**Tc00.1047053506457.10 (Methionine aminopeptidase 2) in Trypanosoma cruzi**

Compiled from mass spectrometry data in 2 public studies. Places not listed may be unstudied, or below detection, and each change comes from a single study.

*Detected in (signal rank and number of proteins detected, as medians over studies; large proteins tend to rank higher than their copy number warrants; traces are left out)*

epimastigotes [rank 980 of 7500 (1 study)]
amastigotes [rank 1200 of 4700 (1 study)]
cultured cells [rank 1400 of 3200 (1 study)]
trypomastigotes [rank 1500 of 3400 (1 study)]
cultured cells (Trypanosoma cruzi with Rattus norvegicus) [rank 1600 of 3100 (1 study)]

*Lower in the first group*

metacyclic trypomastigotes vs epimastigotes [Trypanosoma cruzi Sylvio X10 metacyclic trypomastigotes purified from culture vs Trypanosoma cruzi Sylvio X10 epimastigotes from axenic culture]: 1.8x (n=4)
amastigotes vs epimastigotes [Trypanosoma cruzi Sylvio X10 amastigotes purified from infected H9-C2 cardiomyocyte cultures vs Trypanosoma cruzi Sylvio X10 epimastigotes from axenic culture]: 1.3x (n=4)
cell-derived trypomastigotes vs epimastigotes [Trypanosoma cruzi Sylvio X10 cell culture-derived trypomastigotes from infected H9-C2 cardiomyocyte cultures vs Trypanosoma cruzi Sylvio X10 epimastigotes from axenic culture]: 1.5x (n=4)